## Mesocricetus auratus Tsfm – Elongation factor Ts mitochondrial

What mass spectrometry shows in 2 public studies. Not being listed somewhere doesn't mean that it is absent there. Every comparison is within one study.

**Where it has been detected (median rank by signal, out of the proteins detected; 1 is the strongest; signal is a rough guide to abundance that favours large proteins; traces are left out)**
• BHK-21 cells  no. 730 of 7000 (1 study)
• inferior colliculus  no. 1400 of 5000 (1 study)

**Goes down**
• 4 °C cold exposure vs 37 °C, in hamster BHK-21 fibroblast cells: 1.4× (n=4)